# Oryza sativa Os06g0167100 (AP-1 complex subunit gamma)

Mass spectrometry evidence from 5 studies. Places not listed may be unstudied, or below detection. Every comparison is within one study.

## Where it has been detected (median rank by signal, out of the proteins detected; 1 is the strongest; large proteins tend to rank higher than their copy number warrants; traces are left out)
- leaf | #1200 of 7500 (3 studies, 960 to 1600)
- seed | #1500 of 6000 (1 study)
- seedling | #1400 of 4200 (1 study)
- shoot | #1900 of 4300 (1 study)
- shoot (Oryza sativa with Rhizoctonia solani) | #2000 of 4300 (1 study)

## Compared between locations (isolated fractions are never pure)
- Oryza sativa | seed vs leaf | 1.5× lower (n=3)